Metabolites identified by spectral matching in tissues of papaya (Carica papaya)

Several tissues of the papaya plant, Carica papaya, were analysed together by liquid chromatography with tandem mass spectrometry. Compounds were named by matching their fragment spectra to reference libraries. Papaya belongs to the Brassicales, the same order as cabbage and mustard, and like them makes glucosinolates, sulphur-containing defence compounds that break down into pungent isothiocyanates when tissue is damaged.

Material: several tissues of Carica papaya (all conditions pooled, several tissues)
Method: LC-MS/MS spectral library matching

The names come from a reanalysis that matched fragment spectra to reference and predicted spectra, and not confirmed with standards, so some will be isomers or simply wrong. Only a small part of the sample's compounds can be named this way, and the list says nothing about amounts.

5'-Methylthioadenosine
Arginine
Aspartic acid
Benzyl glucosinolate
Choline
Citramalic acid
Citric acid
Dehydroascorbic acid
Feruloyl malate
FMN
gamma-Glutamylcysteine
Glutamic acid
Glutamine
Guanosine
Indolylmethyl glucosinolate
Jasmonic acid
Malic acid
Met-Phe
N6-Succinyladenosine
Pantothenic acid
Phenylalanine
Phenylethanolamine
Phosphocholine
S-Adenosylhomocysteine
S-Methylmethionine
Sinapic acid
Sinapoyl malate
Thr-Phe
Tryptophan
Val-Tyr

Benzyl glucosinolate, the characteristic glucosinolate of papaya and the source of benzyl isothiocyanate in its seeds and latex, was identified, as was an indole glucosinolate. Hydroxycinnamate esters such as sinapoyl malate and feruloyl malate appear alongside organic acids of central metabolism (citric and malic acid), citramalic acid, amino acids, and intermediates of methionine metabolism including S-adenosylhomocysteine, 5'-methylthioadenosine and S-methylmethionine. Jasmonic acid, a wound and defence hormone, was also matched.